Danio rerio abhd11 (sn-1-specific diacylglycerol lipase ABHD11)

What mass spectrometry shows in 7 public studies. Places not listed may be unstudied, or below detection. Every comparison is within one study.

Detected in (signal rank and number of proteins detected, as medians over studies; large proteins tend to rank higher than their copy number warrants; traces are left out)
- brain	#140 of 800 (1 study)
- retina	#240 of 1300 (1 study)
- atrium	#1600 of 5300 (1 study)
- ventricle	#1700 of 5000 (1 study)
- liver	#2100 of 5200 (1 study)
- PAC2 cells	#2800 of 6400 (1 study)
- larva	#2800 of 6000 (1 study)
- larval trunk	#4600 of 6800 (1 study)